# Fast-twitch versus slow-twitch single muscle fibres from wild-type mice

Individual skeletal muscle fibres from wild-type mice were classed as fast- or slow-twitch and analysed whole by label-free data-independent mass spectrometry. The two fibre types use different isoforms of myosin, troponin, tropomyosin and the sarcoplasmic reticulum calcium pump, which set their contraction speed and calcium handling. The comparison serves as a reference within a study of mice lacking C18orf25, a protein needed for normal muscle force.

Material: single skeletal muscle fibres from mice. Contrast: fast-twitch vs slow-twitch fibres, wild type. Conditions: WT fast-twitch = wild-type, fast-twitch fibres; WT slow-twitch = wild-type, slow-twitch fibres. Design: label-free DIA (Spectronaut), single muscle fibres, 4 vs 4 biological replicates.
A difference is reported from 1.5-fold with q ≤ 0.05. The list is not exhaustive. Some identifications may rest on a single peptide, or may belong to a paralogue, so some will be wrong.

Of 1421 proteins compared, 6 were higher and 9 lower in “WT fast-twitch” than in “WT slow-twitch”.

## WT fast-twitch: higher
gene	protein_name	fold	same_direction_in	q
Tnnt3	Troponin T, fast skeletal muscle	39x	4/4	0.01
Tnni2	Troponin I, fast skeletal muscle	38x	4/4	0.02
Myl11	Myosin regulatory light chain 11	33x	4/4	0.005
Myoz1	Myozenin-1	11x	4/4	0.006
Myh2	Myosin-2	7.9x	4/4	0.0002
Tpm1	Tropomyosin alpha-1 chain	7.3x	4/4	0.03

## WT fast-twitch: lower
gene	description	fold	same_direction_in	q
Tnnt2	Troponin T, cardiac muscle	130x	4/4	0.0001
Myh7	Myosin-7	90x	4/4	2e-05
Myh6	Myosin-6	84x	4/4	0.0002
Tnni1	Troponin I, slow skeletal muscle	69x	4/4	2e-05
Myl2	Myosin regulatory light chain 2, ventricular/cardiac muscle isoform	39x	4/4	0.0002
Tnnt1	Troponin T, slow skeletal muscle	39x	4/4	0.0001
Atp2a2	Sarcoplasmic/endoplasmic reticulum calcium ATPase 2	19x	4/4	0.0002
Myl6b	Myosin light chain 6B	7.1x	4/4	0.002
Ablim1	Isoform of Q8K4G5, Actin-binding LIM protein 1	4.4x	4/4	0.03

The differences are almost entirely contractile and calcium-handling isoforms. Fast troponins Tnnt3 and Tnni2, Myl11, Myh2 and myozenin-1 are higher in fast fibres, while Myh7, slow troponins, Myl2 and Atp2a2 are higher in slow fibres. The cardiac isoforms Myh6 and Tnnt2 track with slow fibres, which may partly reflect peptides shared with Myh7 and Tnnt1.